**GATA1 – Erythroid transcription factor, Homo sapiens**

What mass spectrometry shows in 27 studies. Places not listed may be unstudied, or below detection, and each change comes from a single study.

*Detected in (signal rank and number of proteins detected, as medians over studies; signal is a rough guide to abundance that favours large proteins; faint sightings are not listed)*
  H460 cells; rank 1600 of 6500 (1 study)
  HEL cells; rank 1500 of 5500 (1 study)
  K562 cells; rank 2200 of 6200 (19 studies, middle half 1600 to 2700)
  hematopoietic stem cells; rank 1800 of 3500 (1 study)
  HEL92.1.7 cells; rank 2700 of 5800 (1 study)
  UT-7 cells; rank 2700 of 5900 (1 study)
  MEG-01 cells; rank 3200 of 7300 (2 studies, 2700 to 3600)
  AML cells; rank 4000 of 6000 (1 study)
  mobilized peripheral blood CD34+ cells; rank 5300 of 8300 (1 study)

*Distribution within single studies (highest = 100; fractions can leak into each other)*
  K562 cells 100
  MOLM-16 cells 100, K562 cells 77

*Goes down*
  day 7 vs day 0 of differentiation [human imBMEP-A immortalized bone marrow erythroid progenitor cells]: 4.2x (n=8)